## Proteome of CYLD deubiquitinase-deficient versus wild-type mouse cells on day 4 of reprogramming (rows 1–392 of 3139)

Mouse embryonic fibroblasts homozygous for the Cyld Δ9 allele, which lacks exon 9 and encodes a CYLD without deubiquitinase activity, were compared with wild-type fibroblasts after four days of doxycycline-driven Oct4, Sox2, Klf4 and c-Myc expression. Early colonies were picked by hand. Reprogramming of such cells begins with a mesenchymal-to-epithelial transition, which CYLD loss slows.

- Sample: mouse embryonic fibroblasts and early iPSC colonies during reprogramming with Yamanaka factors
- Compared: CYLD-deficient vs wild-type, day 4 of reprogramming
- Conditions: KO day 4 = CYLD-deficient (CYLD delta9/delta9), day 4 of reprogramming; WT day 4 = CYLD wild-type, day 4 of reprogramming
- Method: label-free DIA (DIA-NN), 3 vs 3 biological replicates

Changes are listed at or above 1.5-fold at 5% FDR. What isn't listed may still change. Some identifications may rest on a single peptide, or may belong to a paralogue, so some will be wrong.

Of 6825 proteins compared, 1452 were higher and 1687 lower in “KO day 4” than in “WT day 4”.

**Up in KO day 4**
gene name,protein,factor,replicates agreeing
Fbln2,Fibulin-2,9-fold,3/3
Emilin1,EMILIN-1,8.9-fold,3/3
Fn1,Fibronectin,7.8-fold,3/3
Pcolce2,Procollagen C-endopeptidase enhancer 2,6.4-fold,3/3
Bahd1,Bromo adjacent homology domain-containing 1 protein,5.7-fold,3/3
Lpl,Lipoprotein lipase,5.3-fold,3/3
Prss56,Serine protease 56,5-fold,3/3
Adamtsl4,ADAMTS-like protein 4,4.8-fold,3/3
Fbln1,Fibulin-1,4.6-fold,3/3
Tgfb1,Transforming growth factor beta-1 proprotein,4.4-fold,3/3
Tpst1,Protein-tyrosine sulfotransferase 1,4.4-fold,3/3
Mtnd5,NADH-ubiquinone oxidoreductase chain 5,4.4-fold,2/2
Ginm1,Glycoprotein integral membrane protein 1,4.3-fold,3/3
Cstf2,Cleavage stimulation factor subunit 2,4.3-fold,3/3
Get1,Guided entry of tail-anchored proteins factor 1,4.3-fold,3/3
Nid1,Nidogen-1,4.3-fold,3/3
Serpine2,Glia-derived nexin,4.2-fold,3/3
Plek,Pleckstrin,4.2-fold,3/3
Orc5,Origin recognition complex subunit 5,4.1-fold,3/3
Hemk1,MTRF1L release factor glutamine methyltransferase,4.1-fold,3/3
Gpr155,Lysosomal cholesterol signaling protein,4-fold,3/3
Tfap4,Activator protein 4,3.9-fold,3/3
Hspg2,Basement membrane-specific heparan sulfate proteoglycan core protein,3.8-fold,3/3
Creb1,Cyclic AMP-responsive element-binding protein 1,3.8-fold,3/3
Sox2/Sox21,Transcription factor SOX-2,3.8-fold,3/3
Kdm2b,Lysine-specific demethylase 2B,3.7-fold,3/3
Kif18b,Kinesin-like protein KIF18B,3.6-fold,3/3
Tp53,Cellular tumor antigen p53,3.6-fold,3/3
Efemp2,EGF-containing fibulin-like extracellular matrix protein 2,3.6-fold,3/3
Agrn,Agrin,3.6-fold,3/3
Bltp2,Bridge-like lipid transfer protein family member 2,3.5-fold,3/3
Tnfrsf22,Tumor necrosis factor receptor superfamily member 22,3.5-fold,3/3
Pou5f1,"POU domain, class 5, transcription factor 1",3.5-fold,3/3
F13a1,Coagulation factor XIII A chain,3.4-fold,3/3
Prss23,Serine protease 23,3.4-fold,3/3
Ltbp1,Latent-transforming growth factor beta-binding protein 1,3.3-fold,3/3
Foxk2,Forkhead box protein K2,3.3-fold,3/3
Ca12,Carbonic anhydrase 12,3.3-fold,3/3
Zdhhc17,Palmitoyltransferase ZDHHC17,3.2-fold,3/3
Pard6g,Partitioning defective 6 homolog gamma,3.2-fold,3/3
Pc,"Pyruvate carboxylase, mitochondrial",3.2-fold,3/3
H1-1,Histone H1.1,3.2-fold,3/3
Rtn4r,Reticulon-4 receptor,3.1-fold,3/3
Wtap,Pre-mRNA-splicing regulator WTAP,3.1-fold,3/3
Tspan7,Tetraspanin-7,3.1-fold,3/3
Cenpf,Centromere protein F,3.1-fold,3/3
Nme4,"Nucleoside diphosphate kinase, mitochondrial",3.1-fold,3/3
Ifitm3,Interferon-induced transmembrane protein 3,3-fold,3/3
Ptges,Prostaglandin E synthase,3-fold,3/3
Ptprz1,Receptor-type tyrosine-protein phosphatase zeta,3-fold,3/3
Kif23,Kinesin-like protein KIF23,3-fold,3/3
Cstf2t,Cleavage stimulation factor subunit 2 tau variant,3-fold,3/3
Aurkb,Aurora kinase B,3-fold,3/3
Znf296,Zinc finger protein 296,3-fold,3/3
Npr3,Atrial natriuretic peptide receptor 3,3-fold,3/3
H3c1/H3c2,Histone H3.1,3-fold,3/3
Suv39h1,Histone-lysine N-methyltransferase SUV39H1,3-fold,3/3
Uhrf1,E3 ubiquitin-protein ligase UHRF1,3-fold,3/3
Haspin,Serine/threonine-protein kinase haspin,3-fold,3/3
Mtcl2,Microtubule cross-linking factor 2,2.9-fold,3/3
Atad5,ATPase family AAA domain-containing protein 5,2.9-fold,3/3
Npnt,Nephronectin,2.9-fold,3/3
Cdh3,Cadherin-3,2.9-fold,3/3
Postn,Periostin,2.9-fold,3/3
Zfp292,Zinc finger protein 292,2.9-fold,3/3
B4gat1,"Beta-1,4-glucuronyltransferase 1",2.9-fold,3/3
Cebpg,CCAAT/enhancer-binding protein gamma,2.9-fold,3/3
Kif22,Kinesin-like protein KIF22,2.9-fold,3/3
Kif20b,Kinesin-like protein KIF20B,2.9-fold,3/3
Sigmar1,Sigma non-opioid intracellular receptor 1,2.8-fold,3/3
Uhrf2/Uhrf1,E3 ubiquitin-protein ligase UHRF2,2.8-fold,3/3
Pgrmc1,Membrane-associated progesterone receptor component 1,2.8-fold,3/3
Septin1,Septin-1,2.8-fold,3/3
Znf629/Ikzf5/Bcl11b,Zinc finger protein 629,2.8-fold,3/3
Cdyl2,Chromodomain Y-like protein 2,2.8-fold,3/3
C1qtnf1,Complement C1q tumor necrosis factor-related protein 1,2.8-fold,3/3
Atp5if1,"ATPase inhibitor, mitochondrial",2.8-fold,3/3
Ndufa6,NADH dehydrogenase [ubiquinone] 1 alpha subcomplex subunit 6,2.8-fold,3/3
Arl6ip6,ADP-ribosylation factor-like protein 6-interacting protein 6,2.8-fold,3/3
Nid2,Nidogen-2,2.8-fold,3/3
Tgfbi,Transforming growth factor-beta-induced protein ig-h3,2.8-fold,3/3
Chchd6,MICOS complex subunit Mic25,2.7-fold,3/3
Mterf2,"Transcription termination factor 2, mitochondrial",2.7-fold,3/3
Lamb1,Laminin subunit beta-1,2.7-fold,3/3
B3galnt2,"UDP-GalNAc:beta-1,3-N-acetylgalactosaminyltransferase 2",2.7-fold,3/3
Chrac1,Chromatin accessibility complex protein 1,2.7-fold,3/3
Mrpl50,Large ribosomal subunit protein mL50,2.7-fold,3/3
H2ax/H2ac21,Histone H2AX,2.7-fold,3/3
Sccpdh,Saccharopine dehydrogenase-like oxidoreductase,2.7-fold,3/3
Caap1,Caspase activity and apoptosis inhibitor 1,2.7-fold,3/3
Kif20a,Kinesin-like protein KIF20A,2.7-fold,3/3
Tmem109,Voltage-gated monoatomic cation channel TMEM109,2.7-fold,3/3
Bmp1,Bone morphogenetic protein 1,2.7-fold,3/3
Myc,Myc proto-oncogene protein,2.7-fold,3/3
Tgoln1,Trans-Golgi network integral membrane protein 1,2.7-fold,3/3
Unc119,Protein unc-119 homolog A,2.7-fold,2/2
Blm,RecQ-like DNA helicase BLM,2.6-fold,3/3
Jade1,Protein Jade-1,2.6-fold,3/3
Lpcat4,Lysophospholipid acyltransferase LPCAT4,2.6-fold,3/3
Pdcd6,Programmed cell death protein 6,2.6-fold,3/3
Vwa1,von Willebrand factor A domain-containing protein 1,2.6-fold,3/3
Ak4,"Adenylate kinase 4, mitochondrial",2.6-fold,3/3
Racgap1,Rac GTPase-activating protein 1,2.6-fold,3/3
Nt5dc2,5'-nucleotidase domain-containing 2,2.6-fold,3/3
Mrpl12,Large ribosomal subunit protein bL12m,2.6-fold,3/3
Golm1,Golgi membrane protein 1,2.6-fold,3/3
Mbtd1,MBT domain-containing protein 1,2.6-fold,3/3
Cpm,Carboxypeptidase M,2.6-fold,3/3
Cox6c,Cytochrome c oxidase subunit 6C,2.6-fold,3/3
Ndufa12,NADH dehydrogenase [ubiquinone] 1 alpha subcomplex subunit 12,2.6-fold,3/3
Cdk2ap1/Cdk2ap2,Cyclin-dependent kinase 2-associated protein 1,2.6-fold,3/3
Nadk2,"NAD kinase 2, mitochondrial",2.6-fold,3/3
Pars2,"Probable proline--tRNA ligase, mitochondrial",2.5-fold,3/3
H4c1,Histone H4,2.5-fold,3/3
Ndufb7,NADH dehydrogenase [ubiquinone] 1 beta subcomplex subunit 7,2.5-fold,3/3
Tlcd3a,TLC domain-containing protein 3A,2.5-fold,3/3
Polrmt,"DNA-directed RNA polymerase, mitochondrial",2.5-fold,3/3
Zfp266,Zinc finger protein 266,2.5-fold,3/3
Cox5a,"Cytochrome c oxidase subunit 5A, mitochondrial",2.5-fold,3/3
Tcn2,Transcobalamin-2,2.5-fold,2/2
Kmt2e/Map3k12,Inactive histone-lysine N-methyltransferase 2E,2.5-fold,2/2
H2az1/H2az2,Histone H2A.Z,2.5-fold,3/3
Bcor,BCL-6 corepressor,2.5-fold,3/3
Rgn,Regucalcin,2.5-fold,3/3
Tmem87b,Transmembrane protein 87B,2.5-fold,3/3
Emc3,ER membrane protein complex subunit 3,2.5-fold,3/3
Fbxl6,F-box/LRR-repeat protein 6,2.5-fold,3/3
Ly75,Lymphocyte antigen 75,2.5-fold,3/3
Pitx2,Pituitary homeobox 2,2.5-fold,3/3
Golm2,Protein GOLM2,2.4-fold,3/3
Top2a/Top2b,DNA topoisomerase 2-alpha,2.4-fold,3/3
Cyb5b,Cytochrome b5 type B,2.4-fold,3/3
Sulf2,Extracellular sulfatase Sulf-2,2.4-fold,3/3
Atp5pf,"ATP synthase peripheral stalk subunit F6, mitochondrial",2.4-fold,3/3
Elovl4,Very long chain fatty acid elongase 4,2.4-fold,3/3
Cox7c,"Cytochrome c oxidase subunit 7C, mitochondrial",2.4-fold,3/3

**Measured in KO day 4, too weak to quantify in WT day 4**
symbol,protein,replicates detected
Gpc1,Glypican-1,3/3
Diablo,Diablo IAP-binding mitochondrial protein,3/3
Polg2,DNA polymerase subunit gamma-2,3/3
St3gal6,"Type 2 lactosamine alpha-2,3-sialyltransferase",3/3
Fxn,"Frataxin, mitochondrial",3/3
Esrra,Steroid hormone receptor ERR1,3/3
Znf496,Zinc finger protein 496,3/3
Emilin2,EMILIN-2,3/3
Gnao1,Guanine nucleotide-binding protein G(o) subunit alpha,3/3
Gde1,Glycerophosphodiester phosphodiesterase 1,3/3
Dach1,Dachshund homolog 1,3/3
Cdca7,Cell division cycle-associated protein 7,3/3
Mnt,Max-binding protein MNT,3/3
Npr2,Atrial natriuretic peptide receptor 2,3/3
Parp9,Protein mono-ADP-ribosyltransferase PARP9,3/3
Slc16a12,Monocarboxylate transporter 12,3/3
Smim12,Small integral membrane protein 12,3/3
Epb42/F13a1,Protein 4.2,3/3
Slc8a1,Sodium/calcium exchanger 1,3/3
Flt4,Vascular endothelial growth factor receptor 3,3/3
Gas6,Growth arrest-specific protein 6,3/3
Hand1,Heart- and neural crest derivatives-expressed protein 1,3/3
Tnmd,Tenomodulin,3/3
Krcc1,Lysine-rich coiled-coil protein 1,3/3
Epop,Elongin BC and Polycomb repressive complex 2-associated protein,3/3
Retreg2,Reticulophagy regulator 2,3/3
Cep68,Centrosomal protein of 68 kDa,3/3
Igtp,Immunity-related GTPase family M protein 3,3/3
Atrnl1,Attractin-like protein 1,3/3
Fas,Tumor necrosis factor receptor superfamily member 6,3/3
Igfbp3,Insulin-like growth factor-binding protein 3,3/3
Znf740,Zinc finger protein 740,3/3
Atf3,Cyclic AMP-dependent transcription factor ATF-3,3/3
Ankrd11,Ankyrin repeat domain-containing protein 11,3/3
Mogat2,2-acylglycerol O-acyltransferase 2,3/3
Slco3a1,Solute carrier organic anion transporter family member 3A1,3/3
Bcl11b,B-cell lymphoma/leukemia 11B,3/3
Zfp184,Zinc finger protein 184,3/3

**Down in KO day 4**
gene,name,factor,replicates agreeing
Nccrp1,F-box only protein 50,26-fold,3/3
Lgals7,Galectin-7,24-fold,2/2
Lad1,Ladinin-1,17-fold,3/3
Tiam1,Rho guanine nucleotide exchange factor TIAM1,17-fold,2/2
Krt18/Krt19,"Keratin, type I cytoskeletal 18",11-fold,2/2
Aldh3a1,"Aldehyde dehydrogenase, dimeric NADP-preferring",10-fold,3/3
Adh7,All-trans-retinol dehydrogenase [NAD(+)] ADH7,9.4-fold,2/2
Krt7,"Keratin, type II cytoskeletal 7",9.2-fold,3/3
Gsta4,Glutathione S-transferase A4,9-fold,3/3
Krt19,"Keratin, type I cytoskeletal 19",8.2-fold,3/3
Misp,Mitotic interactor and substrate of PLK1,7.9-fold,2/2
Serpinb1a,Leukocyte elastase inhibitor A,7.1-fold,2/2
2200002D01Rik,RIKEN cDNA 2200002D01 gene,6.6-fold,3/3
Klk14,Kallikrein-14,6.5-fold,3/3
Pycard,Apoptosis-associated speck-like protein containing a CARD,6.3-fold,3/3
Gstt1,Glutathione S-transferase theta-1,6.2-fold,3/3
Eml2,Echinoderm microtubule-associated protein-like 2,5.9-fold,2/2
Rtl1,Retrotransposon-like protein 1,5.9-fold,3/3
Fabp3,"Fatty acid-binding protein, heart",5.8-fold,3/3
Anxa8,Annexin A8,5.7-fold,3/3
S100a6,Protein S100-A6,5.6-fold,3/3
Tppp3,Tubulin polymerization-promoting protein family member 3,5.5-fold,3/3
Cdh1,Cadherin-1,5.4-fold,3/3
Ppp1r11,E3 ubiquitin-protein ligase PPP1R11,5.3-fold,3/3
Naprt,Nicotinate phosphoribosyltransferase,5.2-fold,2/2
Atg16l1,Autophagy-related protein 16-1,5-fold,3/3
Ggct,Gamma-glutamylcyclotransferase,5-fold,3/3
Phpt1,14 kDa phosphohistidine phosphatase,5-fold,3/3
Amotl2,Angiomotin-like protein 2,5-fold,3/3
Tagln,Transgelin,4.7-fold,3/3
Ckb,Creatine kinase B-type,4.7-fold,3/3
Thop1,Thimet oligopeptidase,4.6-fold,3/3
Arl2bp,ADP-ribosylation factor-like protein 2-binding protein,4.6-fold,3/3
Glrx,Glutaredoxin-1,4.6-fold,2/2
Dop1b,Protein DOP1B,4.5-fold,3/3
Ssh3,Protein phosphatase Slingshot homolog 3,4.5-fold,3/3
Mt2,Metallothionein-2,4.5-fold,3/3
Pgm2l1,"Glucose 1,6-bisphosphate synthase",4.5-fold,3/3
Maged2,MAGE family member D2,4.4-fold,3/3
Me1,NADP-dependent malic enzyme,4.4-fold,3/3
Sod1,Superoxide dismutase [Cu-Zn],4.4-fold,3/3
Mob3a,MOB kinase activator 3A,4.4-fold,2/2
Pls1,Plastin-1,4.4-fold,3/3
Zc3h6,Zinc finger CCCH domain-containing protein 6,4.3-fold,3/3
Uchl1,Ubiquitin carboxyl-terminal hydrolase isozyme L1,4.3-fold,3/3
Pdlim2,PDZ and LIM domain protein 2,4.3-fold,3/3
Msrb3,"Methionine-R-sulfoxide reductase B3, mitochondrial",4.3-fold,3/3
Lsp1,Lymphocyte-specific protein 1,4.3-fold,3/3
Mpi,Mannose-6-phosphate isomerase,4.3-fold,3/3
Nkain4,Sodium/potassium-transporting ATPase subunit beta-1-interacting protein 4,4.3-fold,3/3
Cryab,Alpha-crystallin B chain,4.2-fold,3/3
Fkbp1a,Peptidyl-prolyl cis-trans isomerase FKBP1A,4.2-fold,3/3
Pgk2/Pgk1,Phosphoglycerate kinase 2,4.2-fold,3/3
Unc5b,Netrin receptor UNC5B,4.2-fold,2/2
Cstb,Cystatin-B,4.2-fold,3/3
Aldoc/Aldoa,Fructose-bisphosphate aldolase C,4.2-fold,3/3
Pgm1,Phosphoglucomutase-1,4.1-fold,3/3
Necap1,Adaptin ear-binding coat-associated protein 1,4.1-fold,3/3
Cobl,Protein cordon-bleu,4.1-fold,3/3
Nme1/Nme2,Nucleoside diphosphate kinase A,4.1-fold,3/3
Dpysl5,Dihydropyrimidinase-related protein 5,4.1-fold,3/3
Ablim1,Actin-binding LIM protein 1,4.1-fold,3/3
Avil,Advillin,4-fold,3/3
Calm1/Calm2/Calm3,Calmodulin-1,4-fold,3/3
Pgm2,Phosphopentomutase,4-fold,3/3
Epcam,Epithelial cell adhesion molecule,4-fold,3/3
Tbc1d22b,"TBC1 domain family, member 22B",4-fold,3/3
Ddah2,Putative hydrolase DDAH2,4-fold,3/3
Urah,5-hydroxyisourate hydrolase,4-fold,3/3
Lgals3,Galectin-3,4-fold,3/3
Acyp2,Acylphosphatase-2,4-fold,3/3
Csrp1,Cysteine and glycine-rich protein 1,4-fold,3/3
Ube2l3,Ubiquitin-conjugating enzyme E2 L3,3.9-fold,3/3
Serpinb6,Serpin B6,3.9-fold,3/3
Psph,Phosphoserine phosphatase,3.9-fold,3/3
Dhtkd1/Ist1,2-oxoadipate dehydrogenase complex component E1,3.9-fold,3/3
Shtn1,Shootin-1,3.9-fold,3/3
Rnaseh2a,Ribonuclease H2 subunit A,3.9-fold,3/3
Aldoa,Fructose-bisphosphate aldolase A,3.8-fold,3/3
Vps54,Vacuolar protein sorting-associated protein 54,3.8-fold,3/3
Lcp1/Pls3,Plastin-2,3.8-fold,3/3
Ldha,L-lactate dehydrogenase A chain,3.8-fold,3/3
Atp2a3,Sarcoplasmic/endoplasmic reticulum calcium ATPase 3,3.8-fold,3/3
Nqo1,NAD(P)H dehydrogenase [quinone] 1,3.8-fold,3/3
Ppp2r2b,Serine/threonine-protein phosphatase 2A 55 kDa regulatory subunit B beta isoform,3.7-fold,3/3
Arpc1a,Actin-related protein 2/3 complex subunit 1A,3.7-fold,3/3
Mif,Macrophage migration inhibitory factor,3.7-fold,3/3
Pls3,Plastin-3,3.7-fold,3/3
Anxa10,Annexin A10,3.7-fold,3/3
Ddt,D-dopachrome decarboxylase,3.7-fold,3/3
Cast,Calpastatin,3.7-fold,3/3
Psmf1,Proteasome inhibitor PI31 subunit,3.7-fold,3/3
Fdps,Farnesyl pyrophosphate synthase,3.6-fold,3/3
Sh3bgrl3,SH3 domain-binding glutamic acid-rich-like protein 3,3.6-fold,3/3
Ube2b,Ubiquitin-conjugating enzyme E2 B,3.6-fold,3/3
Dcun1d2/Dcun1d1,DCN1-like protein 2,3.6-fold,3/3
Tmem263,Transmembrane protein 263,3.6-fold,3/3
Tubgcp4,Gamma-tubulin complex component 4,3.6-fold,2/2
Trim26,Tripartite motif-containing protein 26,3.6-fold,3/3
Mdh1,"Malate dehydrogenase, cytoplasmic",3.6-fold,3/3
Dynlrb1,Dynein light chain roadblock-type 1,3.6-fold,3/3
Bpnt1,"3'(2'),5'-bisphosphate nucleotidase 1",3.6-fold,3/3
Ccdc43,Coiled-coil domain-containing protein 43,3.5-fold,3/3
Armh3,Armadillo-like helical domain-containing protein 3,3.5-fold,3/3
Mb21d2,Nucleotidyltransferase MB21D2,3.5-fold,2/2
Sra1,Steroid receptor RNA activator 1,3.5-fold,3/3
Hprt1,Hypoxanthine-guanine phosphoribosyltransferase,3.5-fold,3/3
Czib,CXXC motif containing zinc binding protein,3.5-fold,3/3
Acat2,"Acetyl-CoA acetyltransferase, cytosolic",3.5-fold,3/3
Amdhd2,N-acetylglucosamine-6-phosphate deacetylase,3.5-fold,3/3
Ykt6,Synaptobrevin homolog YKT6,3.5-fold,3/3
Gdi1/Gdi2,Rab GDP dissociation inhibitor alpha,3.5-fold,3/3
Arhgdia,Rho GDP-dissociation inhibitor 1,3.5-fold,3/3
Npepl1,Probable aminopeptidase NPEPL1,3.4-fold,3/3
Btf3,Transcription factor BTF3,3.4-fold,3/3
Mri1,Methylthioribose-1-phosphate isomerase,3.4-fold,3/3
Pak3/Pak2,Serine/threonine-protein kinase PAK 3,3.4-fold,3/3
Dsp,Desmoplakin,3.4-fold,3/3
Upp1,Uridine phosphorylase 1,3.4-fold,3/3
Txnrd1,"Thioredoxin reductase 1, cytoplasmic",3.4-fold,3/3
Lta4h,Leukotriene A-4 hydrolase,3.4-fold,3/3
Pgp,Glycerol-3-phosphate phosphatase,3.4-fold,3/3
Crip2,Cysteine-rich protein 2,3.4-fold,3/3
Tmem79,Transmembrane protein 79,3.4-fold,3/3
Gss,Glutathione synthetase,3.4-fold,3/3
Gpi,Glucose-6-phosphate isomerase,3.4-fold,3/3
Dtd2,D-aminoacyl-tRNA deacylase 2,3.4-fold,3/3
Snca,Alpha-synuclein,3.4-fold,3/3
Acyp1,Acylphosphatase-1,3.3-fold,3/3
Elavl2,ELAV-like protein 2,3.3-fold,3/3
Myg1,MYG1 exonuclease,3.3-fold,3/3
N4bp2,NEDD4-binding protein 2,3.3-fold,3/3
Atxn3,Ataxin-3,3.3-fold,3/3
Pgd,"6-phosphogluconate dehydrogenase, decarboxylating",3.3-fold,3/3
Idh1,Isocitrate dehydrogenase [NADP] cytoplasmic,3.3-fold,3/3
Gdi2,Rab GDP dissociation inhibitor beta,3.3-fold,3/3

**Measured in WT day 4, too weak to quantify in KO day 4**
symbol,description,replicates detected
Phka2,"Phosphorylase b kinase regulatory subunit alpha, liver isoform",3/3
Serpinb9,Leukocyte elastase inhibitor,3/3
Tuba3a,Tubulin alpha-3 chain,3/3
Fbxo7,F-box only protein 7,3/3
Ireb2,Iron-responsive element-binding protein 2,3/3
Arhgef16,Rho guanine nucleotide exchange factor 16,3/3
Cfap36,Cilia- and flagella-associated protein 36,3/3
Cth,Cystathionine gamma-lyase,3/3
Irs1,Insulin receptor substrate 1,3/3
Ovca2,Esterase OVCA2,3/3
Il1rn,Interleukin-1 receptor antagonist protein,3/3
Adat3,Probable inactive tRNA-specific adenosine deaminase-like protein 3,3/3
Sult2b1,Sulfotransferase 2B1,3/3
Pnp2,Purine nucleoside phosphorylase,3/3
Irf6,Interferon regulatory factor 6,3/3
Fry,Protein furry homolog,3/3
Pkp3,Plakophilin-3,3/3
Wipf2,WAS/WASL-interacting protein family member 2,3/3
Nlrp10,"NACHT, LRR and PYD domains-containing protein 10",3/3
Cep57,Centrosomal protein of 57 kDa,3/3
Evpl,Envoplakin,3/3
Osbp2,Oxysterol-binding protein 2,3/3
Dap,Death-associated protein 1,3/3
Spint1,Kunitz-type protease inhibitor 1,3/3
Nav2,Neuron navigator 2,3/3
Cyld,Ubiquitin carboxyl-terminal hydrolase CYLD,3/3
Epb41l4b,Band 4.1-like protein 4B,3/3
Pggt1b,Geranylgeranyl transferase type-1 subunit beta,3/3
Lypla2,Acyl-protein thioesterase 2,3/3
Zfp811,Zinc finger protein 811,3/3
Arnt,Aryl hydrocarbon receptor nuclear translocator,3/3
Ube2e2,Ubiquitin-conjugating enzyme E2 E2,3/3
Padi4,Protein-arginine deiminase type-4,3/3
Ercc8,DNA excision repair protein ERCC-8,3/3
Pde6d,"Retinal rod rhodopsin-sensitive cGMP 3',5'-cyclic phosphodiesterase subunit delta",3/3
Bach1,Transcription regulator protein BACH1,3/3
Pja2,E3 ubiquitin-protein ligase Praja-2,3/3
Lysmd1,LysM and putative peptidoglycan-binding domain-containing protein 1,3/3
Ap5z1,AP-5 complex subunit zeta-1,3/3
Lats1,Serine/threonine-protein kinase LATS1,3/3
Syn1,Synapsin-1,3/3
Vat1l,Synaptic vesicle membrane protein VAT-1 homolog-like,3/3
Ift25,Intraflagellar transport protein 25 homolog,3/3
Arhgap29,Rho GTPase-activating protein 29,3/3
Ddx19b,RNA helicase,3/3
Znhit2,Zinc finger HIT domain-containing protein 2,3/3
Pafah2,"Platelet-activating factor acetylhydrolase 2, cytoplasmic",3/3
Zfyve19,Abscission/NoCut checkpoint regulator,3/3
Kyat1,Kynurenine--oxoglutarate transaminase 1,3/3
Nudt16,U8 snoRNA-decapping enzyme,3/3
Avpi1,Arginine vasopressin-induced protein 1,3/3
Col11a2,Collagen alpha-2(XI) chain,3/3
Magee1,Melanoma-associated antigen E1,3/3
Optn,Optineurin,3/3
Rwdd4,RWD domain-containing protein 4,3/3
Irs2,Insulin receptor substrate 2,3/3
Tsc22d4,TSC22 domain family protein 4,3/3
Dtx3,Probable E3 ubiquitin-protein ligase DTX3,3/3
Gpa33,Cell surface A33 antigen,3/3
Castor1,Cytosolic arginine sensor for mTORC1 subunit 1,3/3
Ttll4,Tubulin monoglutamylase TTLL4,3/3
Golt1b,Vesicle transport protein GOT1B,3/3
Aim2,Interferon-inducible protein AIM2,3/3
Sh3rf1,E3 ubiquitin-protein ligase SH3RF1,3/3
Ric1,Guanine nucleotide exchange factor subunit RIC1,3/3
Kdm4a,Lysine-specific demethylase 4A,3/3
Lztfl1,Leucine zipper transcription factor-like protein 1,3/3
Zfp9,Zinc finger protein 9,3/3
Zfp606,Zinc finger protein 606,3/3
Ahr/Spg11,Aryl hydrocarbon receptor,3/3
Ccdc34,Coiled-coil domain-containing protein 34,3/3
Rspry1,RING finger and SPRY domain-containing protein 1,3/3
Tkfc,Triokinase/FMN cyclase,3/3
Gpcpd1,Glycerophosphocholine phosphodiesterase GPCPD1,3/3
Rgs10,Regulator of G-protein signaling 10,3/3
Mt1,Metallothionein-1,3/3
Limch1,LIM and calponin homology domains-containing protein 1,3/3
Tp53rkb,EKC/KEOPS complex subunit Tp53rkb,3/3
Tut4,Terminal uridylyltransferase 4,3/3
Znf568,Zinc finger protein 568,3/3
Zfyve1,Zinc finger FYVE domain-containing protein 1,3/3
Abl1,Tyrosine-protein kinase ABL1,3/3

Matrix proteins (fibulin-2, EMILIN-1, fibronectin, procollagen C-endopeptidase enhancer 2, nidogen-1) and TGF-β1 are higher in the mutant colonies. Epithelial and early reprogramming markers, including Nccrp1, galectin-7, ladinin-1, keratins 7, 18 and 19, Aldh3a1 and E-cadherin, are lower. Sox2 is higher in the mutant, but it is largely transgene-derived, and colonies were hand-picked so residual fibroblasts may contribute.